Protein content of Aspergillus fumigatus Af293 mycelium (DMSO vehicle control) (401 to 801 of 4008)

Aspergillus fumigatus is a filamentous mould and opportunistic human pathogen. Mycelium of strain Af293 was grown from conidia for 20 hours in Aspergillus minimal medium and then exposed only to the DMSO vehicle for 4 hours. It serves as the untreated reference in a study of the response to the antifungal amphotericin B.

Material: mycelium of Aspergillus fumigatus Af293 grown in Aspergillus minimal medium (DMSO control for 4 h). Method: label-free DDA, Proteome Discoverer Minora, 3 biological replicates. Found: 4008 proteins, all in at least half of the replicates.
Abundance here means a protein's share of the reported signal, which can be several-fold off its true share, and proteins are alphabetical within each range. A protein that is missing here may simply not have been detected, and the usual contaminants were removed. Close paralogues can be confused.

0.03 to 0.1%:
Putative glycogen debranching enzyme (Afu1g02140); Ortholog(s) have glycerol-3-phosphate dehydrogenase (Afu1g02150); protein of unknown function (Afu1g02290); Ortholog(s) have ATP-dependent 3'-5' DNA helicase activity, ATP-dependent 5'-3' DNA helicase activity and role in box C/D snoRNP assembly, histon (Afu1g02410); Putative 6-phosphogluconolactonase (Afu1g02980); Cytochrome P450 with a role in C-22 denaturation (Afu1g03950); Putative mitochondrial translation initiation factor IF-2 (Afu1g03970); D-xylose reductase (Afu1g04820); Ortholog(s) have ATPase activator activity, unfolded protein binding activity (Afu1g05040); Ortholog(s) have uroporphyrinogen decarboxylase activity, role in heme biosynthetic process and cytosol, nucleus localization (Afu1g05060); Ortholog(s) have cytosol localization (Afu1g05900); Afu1g06170; Ortholog(s) have cytosol, nucleus localization (Afu1g06300); Afu1g06580; Ortholog(s) have role in ribosomal large subunit biogenesis, ribosomal small subunit biogenesis and cytosolic large ribosomal subunit, nucleolus localization (Afu1g06600); Ortholog(s) have cytosol, nucleus localization (Afu1g06780); Putative 60s acidic ribosomal protein superfamily member (Afu1g06830); Ortholog(s) have FACT complex, mitotic spindle pole body localization (Afu1g07720); Ortholog(s) have porphobilinogen synthase activity, role in heme biosynthetic process and cytosol, nucleus localization (Afu1g08760); Afu1g08790; Mitochondrial glycerol-3-phosphate dehydrogenase (Afu1g08810); Ortholog(s) have guanylate kinase activity, role in GMP metabolic process and cytoplasm, nucleus localization (Afu1g08840); Ortholog(s) have sequence-specific DNA binding activity and role in cytoplasmic translational initiation (Afu1g09330); Putative class V aminotransferase (Afu1g09470); Afu1g09630; Ortholog(s) have dicarboxylic acid transmembrane transporter activity, role in mitochondrial transport and mitochondrial inner membrane localization (Afu1g09660); Ortholog(s) have cytosol, eukaryotic 43S preinitiation complex, eukaryotic translation initiation factor 3 complex, nucleus localization (Afu1g09970).
Putative RNase L inhibitor of the ABC superfamily (Afu1g10310); Ortholog(s) have mRNA 3'-UTR binding, mRNA 5'-UTR binding, translation repressor activity, nucleic acid binding activity (Afu1g11420); Ortholog(s) have role in regulation of reactive oxygen species metabolic process and mitochondrial membrane, plasma membrane localization (Afu1g11960); Putative NADH-ubiquinone oxidoreductase witha predicted role in oxidative phosphorylation (Afu1g12290); Nitrate reductase (Afu1g12830); Putative glycogen phosphorylase (Afu1g12920); Afu1g13090; G protein-coupled receptor alpha subunit (Afu1g13140); Ortholog(s) have role in cristae formation and MICOS complex, mitochondrial crista junction localization (Afu1g13195); Ortholog(s) have ATP binding, ATPase activity (Afu1g13330); Putative ABC transporter (Afu1g14330); Ortholog(s) have adenylosuccinate synthase activity, sulfinylpropanyl adenylate synthase activity, role in 'de novo' AMP biosynthetic process (Afu1g15450); Putative alpha-glucosidase B (Afu1g16250); Afu1g16280; Ortholog(s) have mitochondrion localization (Afu1g16480); Putative GTP cyclohydrolase II (Afu2g01220); Afu2g01660; Ortholog(s) have cytosol localization (Afu2g01920); Ortholog(s) have role in establishment or maintenance of cell polarity and cytosol localization (Afu2g02560); Aspartyl-tRNA synthetase (Afu2g02590); Putative matrix AAA protease (Afu2g02680); Afu2g02780; Putative alkaline phosphatase, phoB-regulated (Afu2g03110); Ortholog(s) have phenylalanine-tRNA ligase activity, role in phenylalanyl-tRNA aminoacylation and cytosol, phenylalanine-tRNA ligase complex localization (Afu2g03580); Allergen Asp f 4 (Afu2g03830); Essential 1,3-beta-glucanosyltransferase, GPI-anchored to the plasma membrane (Afu2g05340); Ortholog(s) have proton-transporting ATP synthase activity, rotational mechanism activity and role in ATP synthesis coupled proton transport (Afu2g05510).
Ortholog(s) have asparagine-tRNA ligase activity, role in asparaginyl-tRNA aminoacylation and cytosol localization (Afu2g05650); Putative NAD+ dependent glutamate dehydrogenase (Afu2g06000); Putative cytosolic hydroxymethyltransferase (Afu2g07810); Ortholog(s) have role in regulation of translational elongation and cytosolic ribosome, extracellular region, mitochondrion localization (Afu2g07960); Ortholog(s) have role in mitochondrion inheritance, negative regulation of proteolysis, protein folding, replicative cell aging and mitochondrial inner memb (Afu2g09090); Putative NADH-ubiquinone dehydrogenase, 24 kDa subunit (Afu2g09130); Eukaryotic translation initiation factor subunit eIF-4F (Afu2g09490); Has domain(s) with predicted translation initiation factor activity and eukaryotic translation initiation factor 3 complex localization (Afu2g10380); Putative NADH dehydrogenase (Afu2g10600); Ortholog(s) have ubiquitin binding activity (Afu2g10610); Ortholog(s) have role in intracellular sterol transport and fungal-type vacuole lumen localization (Afu2g11340); Afu2g11560; Putative acetylornithine aminotransferase (Afu2g12470); Mitochondrial co-chaperone (Afu2g13040); Putative V-type ATPase, B subunit (Afu2g13240); Ortholog(s) have role in mitochondrial respiratory chain complex I assembly (Afu2g14905); Ortholog(s) have cytosol, nuclear envelope localization (Afu2g15870); Cofactor for methionyl-and glutamyl-tRNA synthetases (Afu2g15940); Putative phospholipase D (Afu2g16520); 60S ribosomal protein L37a (Afu2g16880); FAD-dependant oxygenase (Afu3g00840); Putative glucose-methanol-choline (GMC) oxidoreductase (Afu3g01580); Ortholog(s) have enoyl- (Afu3g04150); Afu3g04170; Ortholog(s) have inositol monophosphate 1-phosphatase activity and role in inositol phosphate dephosphorylation (Afu3g04250); Cytochrome c oxidase subunit Via (Afu3g06190); Proteasome regulatory particle subunit (Afu3g06610).
Afu3g07820; Polysaccharide hydrolase ega3 (Afu3g07890); Putative Class IIC alpha-mannosidase with a predicted role in oligosaccharide catabolism and N-glycan processing (Afu3g08200); Aspartyl aminopeptidase (Afu3g08290); Ortholog(s) have mitochondrion localization (Afu3g08430); Translational initiation factor 2 beta (Afu3g08600); Afu3g08640; Ortholog(s) have threonine synthase activity, role in threonine biosynthetic process and cytosol, nucleus localization (Afu3g08980); Ortholog(s) have role in cellular response to drug and chaperonin-containing T-complex, nucleus localization (Afu3g09590); Ortholog(s) have mRNA binding activity, role in rRNA processing and 90S preribosome, box C/D snoRNP complex, small-subunit processome localization (Afu3g09600); Ortholog(s) have cytosol, nucleus localization (Afu3g10240); Ortholog(s) have acetolactate synthase activity, flavin adenine dinucleotide binding activity, role in isoleucine biosynthetic process, valine biosynthet (Afu3g10310); Afu3g10360; Ortholog(s) have role in reciprocal meiotic recombination and endoplasmic reticulum, mitochondrion, nuclear envelope, plasma membrane localization (Afu3g10480); Putative proteasome component (Afu3g11300); Afu3g11390; Afu3g11710; Ortholog(s) have role in anisotropic cell growth and cytoplasm, nucleus localization (Afu3g11740); Ortholog(s) have cytoplasm localization (Afu3g12510); Ortholog(s) have role in regulation of mitotic cell cycle and cytosol, nucleus localization (Afu3g14430); Putative sterol 24-C-methyltransferase with a predicted role in ergosterol biosynthesis (Afu4g03630); Ribosome associated DnaJ chaperone Zuotin (Afu4g03650); Putative multifunctional beta-oxidation protein (Afu4g03900); Ortholog of A. nidulans AN7033 (Afu4g04190); Ortholog(s) have protein domain specific binding activity (Afu4g04660); Afu4g05860; Branched-chain-amino-acid transaminase (Afu4g06160).
Ortholog(s) have CDP reductase activity, nucleoside diphosphate kinase activity, nucleotide binding activity (Afu4g06690); Ortholog(s) have asparagine synthase (glutamine-hydrolyzing) activity, role in asparagine biosynthetic process and cytosol, nucleus localization (Afu4g06900); Diphosphomevalonate decarboxylase (Afu4g07130); Mitochondrial acetolactate synthase small subunit (Afu4g07210); Ortholog(s) have structural constituent of ribosome activity and mitochondrial small ribosomal subunit localization (Afu4g07250); Ortholog(s) have cytoplasm, nucleus localization (Afu4g07340); Putative peptidyl-prolyl cis-trans isomerase (Afu4g07650); Ortholog of Aspergillus fumigatus A1163 : AFUB_064840 and Aspergillus niger ATCC 1015 : 44190-mRNA (Afu4g07740); Ortholog(s) have mitochondrion localization (Afu4g07820); Protein of unknown function identified by mass spectrometry (Afu4g08030); Afu4g08050; Putative aldehyde dehydrogenase (NAD(P)+) (Afu4g08600); Ortholog(s) have role in fungal-type cell wall organization and Golgi apparatus, cytoplasmic vesicle, endosome localization (Afu4g10020); Calmodulin (Afu4g10050); putative transcription factor (Afu4g10200); Ortholog(s) have ATP-dependent 3'-5' DNA helicase activity, ATP-dependent 5'-3' DNA helicase activity, sequence-specific DNA binding activity (Afu4g10730); Fructose-1,6-bisphosphatase (Afu4g11310); Afu4g11550; Ortholog(s) have acetyltransferase activator activity, role in positive regulation of N-terminal peptidyl-serine acetylation and NatA complex localization (Afu4g11910); Ortholog(s) have structural constituent of ribosome activity, role in mitochondrial translation and mitochondrial large ribosomal subunit localization (Afu4g12170); Putative methylmalonate-semialdehyde dehydrogenase (Afu4g12870); Putative mitochondrial histidyl-tRNA synthetase (Afu4g12920); Putative isocitrate lyase with a predicted role in the glyoxylate cycle (Afu4g13510); Afu5g01440; Cysteine synthase (o-acetylserine (thiol)-lyase) (Afu5g02180); NAP family protein (Afu5g02910); Afu5g03250.
Ortholog(s) have endoplasmic reticulum localization (Afu5g03500); Ortholog(s) have phosphatidylinositol transporter activity (Afu5g03690); Afu5g04220; Afu5g04320; Ortholog(s) have phosphoglycerate dehydrogenase activity, role in serine family amino acid biosynthetic process and cytosol localization (Afu5g05500); Ortholog(s) have mRNA binding, pseudouridine synthase activity (Afu5g05710); Ortholog(s) have plasma membrane localization (Afu5g06540); Puttaive NAD binding Rossmann fold oxidoreductase (Afu5g07000); Ribosome biogenesis ABC transporter (Afu5g07020); Proteasome regulatory particle subunit (Afu5g07050); Putative single-stranded DNA binding protein family member (Afu5g07890); Putative aminopeptidase P (Afu5g08050); Arginine biosynthesis bifunctional protein (Afu5g08120); Ortholog(s) have intracellular localization (Afu5g08290); Putative d-arabitinol dehydrogenase (Afu5g08900); Putative p-nitroreductase family protein (Afu5g09910); Cofilin (Afu5g10570); Ras family GTPase protein (Afu5g11230); Ortholog(s) have carbonyl reductase (NADPH) activity, serine 3-dehydrogenase activity and cytosol, nucleus, ribosome localization (Afu5g11240); Ortholog(s) have D-amino-acid oxidase activity and role in D-alanine metabolic process, D-valine metabolic process (Afu5g11290); Putative Rho-GDP dissociation inhibitor (Afu5g11380); Ortholog(s) have role in proteasome-mediated ubiquitin-dependent protein catabolic process and cytosol, nuclear periphery localization (Afu5g11720); Ortholog(s) have ATP-dependent microtubule motor activity, minus-end-directed, microtubule binding, minus-end directed microfilament motor activity (Afu5g11810); Ortholog(s) have GTPase activator activity, Ran GTPase binding activity (Afu5g12180); Putative disulfide isomerase (Afu5g12260); Ortholog(s) have glycerone kinase activity, role in glycerol catabolic process and cytosol localization (Afu5g12690); Ortholog(s) have structural constituent of ribosome activity and mitochondrial large ribosomal subunit localization (Afu5g12810).
Afu5g13410; Putative Hsp90 binding co-chaperone (Afu5g13920); Ortholog(s) have fungal-type vacuole membrane, vacuolar proton-transporting V-type ATPase, V1 domain localization (Afu6g02090); Putative glucokinase (Afu6g02230); Ortholog(s) have mitochondrion localization (Afu6g02960); Methylcitrate synthase (Afu6g03590); Ortholog(s) have role in proteasomal ubiquitin-independent protein catabolic process, proteasome-mediated ubiquitin-dependent protein catabolic process (Afu6g04790); Ortholog(s) have protein serine/threonine kinase activity, protein serine/threonine/tyrosine kinase activity, protein tyrosine kinase activity (Afu6g05120); 60S ribosomal protein L28 (Afu6g05200); Afu6g06345; Proteasome component (Afu6g06450); Putative homoisocitrate dehydrogenase with a role in lysine metabolism (Afu6g07390); Putative cell wall integrity signaling protein (Afu6g07520); Afu6g07760; Putative 5'-methylthioadenosine phosphorylase (Afu6g08720); Afu6g08810; Assimilatory sulfite reductase (Afu6g08920); Putative cullin binding protein (Afu6g10380); Putative ribose 5-phosphate isomerase A (Afu6g10610); Ortholog(s) have chaperone binding, unfolded protein binding activity, role in chaperone-mediated protein complex assembly, protein import into (Afu6g10700); GPI-anchored 1,3-beta-glucanosyltransferase (Afu6g11390); Putative dynamin GTPase (Afu6g11890); Ortholog(s) have role in mitochondrial respiratory chain complex I assembly and mitochondrial membrane localization (Afu6g12280); anthranilate synthase, putative (Afu6g12580); Ortholog(s) have cytosol, endoplasmic reticulum exit site localization (Afu6g12830); Putative glutamate decarboxylase (Afu6g13490); Carboxypeptidase Y (Afu6g13540).
Non-reducing polyketide synthase nscA (Afu7g00160); Ortholog(s) have plasma membrane localization (Afu7g00990); Putative heat shock protein (Afu7g01860); Afu7g01920; Afu7g02570; Ortholog(s) have 3-deoxy-7-phosphoheptulonate synthase activity, role in aromatic amino acid family biosynthetic process and cytoplasm, nucleus localization (Afu7g04070); Ortholog(s) have structural constituent of ribosome activity (Afu7g04490); ATP phosphoribosyltransferase (Afu7g04500); Afu7g04650; Putative electron transfer flavoprotein alpha subunit (Afu7g05470); Ortholog(s) have ARF guanyl-nucleotide exchange factor activity and role in ER to Golgi vesicle-mediated transport, autophagosome assembly, cellular response (Afu7g05700); Putative proteasome subunit (Afu7g05870); Afu7g05950; O-methyltransferase ftmD (Afu8g00200); Putative choline oxidase (Afu8g04090).

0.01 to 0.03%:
Putative aconitate hydratase, mitochondrial (acoB); Afu1g02540; Ortholog(s) have dUTP diphosphatase activity and cytosol, nucleus localization (Afu1g02890); Ortholog(s) have cytoplasm localization (Afu1g03400); Ortholog(s) have GTP binding, GTPase activity (Afu1g04940); Ortholog(s) have role in endosomal transport, vesicle-mediated transport and AP-1 adaptor complex, endosome localization (Afu1g06030); N-acetylphosphoglucosamine mutase, involved in chitin biosynthesis (Afu1g06210); Ortholog(s) have organic acid transmembrane transporter activity, role in mitochondrial transport and fungal-type vacuole, mitochondrion localization (Afu1g06530); Afu1g06940; Afu1g07090; Ortholog(s) have role in cellular response to drug and nuclear envelope, proteasome regulatory particle, lid subcomplex, proteasome storage granule localization (Afu1g07540); Ortholog(s) have role in poly(A)+ mRNA export from nucleus and cytosol, nuclear periphery, nuclear pore localization (Afu1g09020); Protein of unknown function identified by mass spectrometry (Afu1g09130); Putative type 2C protein phosphatase (PP2C) involved in dephosphorylation of SakA MAP kinase in response to osmotic stress (Afu1g09280); Mitochondrial inner membrane translocase subunit (Afu1g09840); Ortholog(s) have adenylylsulfate kinase activity, role in methionine biosynthetic process, sulfate assimilation, phosphoadenylyl sulfate reduction (Afu1g10820); Has domain(s) with predicted cytoplasm, nucleus localization (Afu1g11120); Putative 1,3-beta-glucanosyltransferase (Afu1g11460).
protein of unknown function (Afu1g11480); Ortholog(s) have GTPase activity, role in cellular response to drug, endoplasmic reticulum inheritance, endoplasmic reticulum membrane fusion, hexos (Afu1g12180); Mitochondrial hypoxia response domain protein (Afu1g12250); Putative carnitine acetyl transferase with a predicted role in acetate metabolism (Afu1g12340); SCF ubiquitin ligase subunit, putative (Afu1g12960); Ortholog(s) have role in cellular response to DNA damage stimulus (Afu1g13020); Ortholog(s) have role in histidine biosynthetic process, response to nickel cation and cytosol, nucleus localization (Afu1g14090); Ortholog(s) have DNA binding activity and cytosol, nucleus localization (Afu1g14680); Putative acyl-coA dehydrogenase with a predicted role in beta oxidation of fatty acids (Afu1g14850); Ortholog(s) have cytosol, nuclear envelope, nuclear periphery localization (Afu1g15900); Putative aminopeptidase (Afu2g00220); Putative ATP dependent RNA helicase (Afu2g01210); Afu2g01900; Putative peptidyl-prolyl cis-trans isomerase (Afu2g02050); Ortholog(s) have cytosol localization (Afu2g02070); Ortholog(s) have cytosol, nuclear periphery, nuclear pore, spindle pole body localization (Afu2g02165); Hsp70 chaperone (Afu2g02320); Ortholog(s) have protein serine/threonine kinase activity, protein tyrosine kinase activity (Afu2g02530).
Putative pre-mRNA splicing factor (Afu2g03030); Ortholog(s) have mitochondrion targeting sequence binding, protein channel activity (Afu2g03420); Ortholog(s) have cytosol localization (Afu2g04630); Has domain(s) with predicted heme binding activity (Afu2g04710); Ortholog(s) have glutamate-5-semialdehyde dehydrogenase activity, role in proline biosynthetic process and cytosol, nucleus localization (Afu2g07350); Ortholog(s) have role in anisotropic cell growth, hyphal growth (Afu2g07410); Putative prolidase (Afu2g07500); Afu2g07520; Afu2g08990; Afu2g09830; Putative oxidoreductase, 2-nitropropane dioxygenase family (Afu2g09850); Putative long chain fatty acid CoA ligase (Afu2g09910); Has domain(s) with predicted catalytic activity and role in metabolic process (Afu2g10420); Putative triose-phosphate isomerase (Afu2g11020); Orotate phosphoribosyltransferase 1 (Afu2g11290); Afu2g11300; Putative proteasome component (Afu2g11440); Afu2g11510.
Monosugar-transporter similar to mstC (Afu2g11520); Afu2g11740; Has domain(s) with predicted hydrolase activity, zinc ion binding activity (Afu2g13200); Transcript up-regulated in conidia exposed to neutrophils (Afu2g13580); Putative calcium/calmodulin-dependent protein kinase (Afu2g13680); Ortholog(s) have endoplasmic reticulum, plasma membrane localization (Afu2g14060); Putative actin-binding protein (Afu2g14270); Protein of unknown function identified by mass spectrometry (Afu2g14370); Ortholog(s) have RNA polymerase II activating transcription factor binding, glutathione disulfide oxidoreductase activity (Afu2g14960); Gamma-butyrobetaine hydroxylase subfamily protein (Afu2g14970); Ortholog(s) have cytosol, nucleus localization (Afu2g15510); Ortholog(s) have role in assembly of large subunit precursor of preribosome, maturation of LSU-rRNA from tricistronic rRNA transcript (SSU- (Afu2g17060); Ortholog(s) have catechol oxidase activity (Afu3g01070); Putative ABC multidrug transporter (Afu3g01400); Trehalose 6-phosphate phosphatase (T6PP) (Afu3g05650); Ortholog(s) have APC-Cdc20 complex activity, protein binding, bridging, ubiquitin binding, ubiquitin conjugating enzyme activity (Afu3g06030); Histone H1 (Afu3g06070); Putative phosphoribosylaminoimidazole-succinocarboxamidesynthase (Afu3g06210).
Ortholog(s) have ribosomal small subunit binding, translation initiation factor activity, translation initiation factor binding activity and rol (Afu3g06260); Ortholog(s) have P-P-bond-hydrolysis-driven protein transmembrane transporter activity, protein transporter activity, structural molecule activity (Afu3g06901); Putative succinate-semialdehyde dehydrogenase (Afu3g07150); Afu3g07360; Putative ran GTPase activating protein (Afu3g07680); Putative cell wall protein (Afu3g08110); Mitochondrial NADH:ubiquinone oxidoreductase subunit involved in oxidative phosphorylation (Afu3g08770); Ortholog(s) have role in proteasome-mediated ubiquitin-dependent protein catabolic process and CENP-A containing chromatin, nucleus, proteasome regulatory par (Afu3g08940); Ortholog(s) have role in cellular response to drug (Afu3g08970); Afu3g09030; Putative galactokinase with a role in galactose catabolism (Afu3g10300); Non-histone chromosomal protein (Afu3g11610); Afu3g11750; Putative microtubule associated protein (Afu3g11860); Afu3g12280; Ortholog(s) have cell division site, cytosol, nucleus localization (Afu3g12800); Putative ribose-phosphate pyrophosphokinase (Afu3g13380); Putative nucleolar protein (Afu3g13400).
Stomatin family protein (Afu3g13440); Putative HET-C2 protein (Afu3g13820); Ortholog(s) have phosphatidylserine decarboxylase activity (Afu3g13970); Ortholog of S. cerevisiae NFS1 (Afu3g14240); Putative 30-kilodalton heat shock protein (Afu3g14540); Profilin (Afu4g03050); Ortholog(s) have U2-type spliceosomal complex localization (Afu4g04350); Immunoreactive protein (Afu4g04410); Ortholog(s) have role in protein import into mitochondrial outer membrane and mitochondrial outer membrane localization (Afu4g04620); nuclear pore protein, putative (Afu4g04720); NADH-ubiquinone oxidoreductase 21 kda subunit (Afu4g04750); Ortholog(s) have role in mitochondrial respiratory chain complex I assembly, pathogenesis and membrane, mitochondrion localization (Afu4g05910); Ortholog(s) have structural molecule activity (Afu4g06090); Ortholog(s) have cytosol, nucleus localization (Afu4g06960); Ornathine carbamoyltransferase, enzyme of the arginine biosynthesis pathway (Afu4g07190); Has domain(s) with predicted RNA binding activity (Afu4g07220); Afu4g07590; Ortholog(s) have aspartate-tRNA ligase activity, role in mitochondrial aspartyl-tRNA aminoacylation and mitochondrion localization (Afu4g08330).
Ortholog(s) have U1 snRNP localization (Afu4g09010); L-ornithine aminotransferase (Afu4g09140); Ortholog(s) have structural constituent of ribosome activity and mitochondrial large ribosomal subunit, mitochondrial nucleoid localization (Afu4g09750); Ortholog(s) have cytosol, nucleus localization (Afu4g10180); Ortholog(s) have TFIID-class transcription factor binding, chromatin binding, core promoter binding, lysine-acetylated histone binding activity (Afu4g10540); Putative vacuolar ATPase 98 kDa subunit (Afu4g11300); Afu4g11330; GDP-mannose pyrophosphorylase, which catalyses the synthesis of GDP-mannose from GTP and mannose-1-phosphate in cell wall biosynthesis (Afu4g11510); Putative phosphatidyl synthase (Afu4g11720); Putative thioredoxin reductase (Afu4g12990); Putative aldehyde dehydrogenase (Afu4g13500); Ortholog(s) have alpha,alpha-trehalase activity, calcium ion binding activity (Afu4g13530); protein of unknown function (Afu4g14380); Mannitol 2-dehydrogenase with a predicted role in mannitol metabolism (Afu4g14450); Afu5g00790; Ortholog(s) have rRNA (cytosine-C5-)-methyltransferase activity and role in assembly of large subunit precursor of preribosome, maturation (Afu5g01760); Afu5g01860; Putative proteasome component (Afu5g02150).
Putative glycogen sythase (Afu5g02480); Ortholog(s) have phosphoribosylformylglycinamidine synthase activity, role in purine nucleotide biosynthetic process and Golgi apparatus localization (Afu5g02720); Has domain(s) with predicted arylformamidase activity and role in tryptophan catabolic process to kynurenine (Afu5g02850); NTF2 and RRM domain protein (Afu5g04160); Cytosine deaminase-uracil phosphoribosyltransferase fusion protein (Afu5g05460); Ortholog(s) have cytosol localization (Afu5g05490); Class V myosin (Afu5g05550); Ortholog(s) have mitotic spindle pole body, nucleus localization (Afu5g05870); Afu5g06330; Afu5g06380; Acyl-CoA dehydrogenase family protein with a predicted role in fatty acid beta oxidation (Afu5g06500); Ortholog(s) have cytosol, nucleus localization (Afu5g06710); Putative squalene monooxygenase (Afu5g07780); Oligosaccharyl transferase beta subunit with a predicted role in N-linked protein glycosylation (Afu5g08970); Ortholog(s) have role in spore germination and cytosol localization (Afu5g09610); Putative esterase (Afu5g09860); Putative NRPS-like enzyme (Afu5g10120); Ortholog(s) have role in secondary metabolite biosynthetic process (Afu5g10510).
Ortholog(s) have mRNA binding, tyrosine-tRNA ligase activity, role in tyrosyl-tRNA aminoacylation and cytosol, nucleus localization (Afu5g10640); Ortholog(s) have ATP binding activity (Afu5g11560); Afu5g12250; mitochondrial 3-hydroxyisobutyryl-CoA hydrolase, putative (Afu5g12790); Ortholog(s) have role in asperthecin biosynthetic process (Afu6g00660); Ortholog(s) have ubiquitin-specific protease activity, role in protein deubiquitination and nucleoplasm localization (Afu6g02380); Ortholog(s) have cytoplasmic stress granule, cytosol, nucleus localization (Afu6g02450); Nascent polypeptide-associated complex (NAC) subunit beta (Afu6g02750); Protein of unknown function identified by mass spectrometry (Afu6g03100); Ortholog(s) have phosphoribosylamine-glycine ligase activity, phosphoribosylformylglycinamidine cyclo-ligase activity (Afu6g04730); Putative NAD-dependent formate dehydrogenase (Afu6g04920); Ortholog(s) have mitochondrion targeting sequence binding, protein channel activity and role in conidium formation, hyphal growth, protein import into mitoch (Afu6g05110); Ortholog(s) have unfolded protein binding activity (Afu6g06430); Putative proteasome component (Afu6g06440); Has domain(s) with predicted nucleic acid binding, nucleotide binding activity (Afu6g06490); Has domain(s) with predicted translation initiation factor activity and eukaryotic translation initiation factor 3 complex localization (Afu6g06760); Ortholog(s) have kynurenine 3-monooxygenase activity (Afu6g07340); Ortholog(s) have role in actin cortical patch localization and cellular bud neck, mitochondrion localization (Afu6g07880).
Putative proteosome component (Afu6g08310); Afu6g09070; Afu6g10060; Putative aldehyde reductase (Afu6g10260); Allergen Asp f 28 (Afu6g10300); Ortholog(s) have NADPH-hemoprotein reductase activity, role in cellular response to drug and endoplasmic reticulum localization (Afu6g10990); Putative FK506-binding protein (FKBP)-type peptidyl-prolyl cis-trans isomerase (Afu6g12170); RNP domain protein (Afu6g12300); Dienelactone hydrolase family protein (Afu6g12740); Has domain(s) with predicted catalytic activity, sulfuric ester hydrolase activity and role in metabolic process (Afu6g13440); Putative mitochondrial carnitine:acyl carnitine carrier with a predicted role in acetate metabolism (Afu6g14100); Ortholog(s) have cytosol localization (Afu6g14330); Afu6g14340; Afu6g14470; Putative squalene synthetase (Afu7g01220); Ortholog(s) have cell division site, cell tip, cytosol localization (Afu7g01230); Ortholog(s) have translation initiation factor activity, role in translational initiation and cytosol, nucleus localization (Afu7g01480); Has domain(s) with predicted catalytic activity, pyridoxal phosphate binding activity (Afu7g01590).
Ortholog(s) have mRNA binding activity, role in arginine catabolic process, positive regulation of cellular response to oxidative stress, positi (Afu7g02230); Uridylate kinase (Afu7g03990); Afu7g04110; Ortholog(s) have structural constituent of nuclear pore activity (Afu7g05380); Ortholog(s) have stearoyl-CoA 9-desaturase activity (Afu7g05920); Ortholog(s) have cytosol, nuclear envelope localization (Afu7g05970); Fumagillin biosynthesis polyketide synthase (Afu8g00370); Fumagillin biosynthesis methyltransferase (Afu8g00400); hypothetical protein (Afu8g00430); Dual-functional monooxygenase/methyltransferase psoF (Afu8g00440); Ortholog(s) have dihydroorotase activity and role in 'de novo' pyrimidine nucleobase biosynthetic process, pyrimidine nucleotide biosynthetic process (Afu8g00850); Putative actin binding protein (Afu8g02850); Ortholog(s) have role in spliceosomal conformational changes to generate catalytic conformation and U5 snRNP, cytosol, spliceosomal complex localization (Afu8g04740); Ortholog(s) have microfilament motor activity (Afu8g05660); AfuMt00080; Has domain(s) with predicted NADH dehydrogenase (ubiquinone) activity and role in ATP synthesis coupled electron transport (AfuMt00150); L-ornithine N(5)-monooxygenase (sidA).